**AP2B1 – AP complex subunit beta, Macaca fascicularis**

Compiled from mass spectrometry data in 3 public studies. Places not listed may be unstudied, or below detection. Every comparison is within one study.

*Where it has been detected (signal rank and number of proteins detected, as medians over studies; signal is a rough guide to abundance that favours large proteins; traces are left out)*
- cerebral cortex  #100 of 5300 (1 study)
- spinal cord  #290 of 5200 (1 study)
- liver  #1200 of 4300 (1 study)

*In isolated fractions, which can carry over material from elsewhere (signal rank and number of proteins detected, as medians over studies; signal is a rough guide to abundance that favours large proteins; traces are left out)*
- cerebral cortex, synaptosomes  #110 of 7900 (1 study)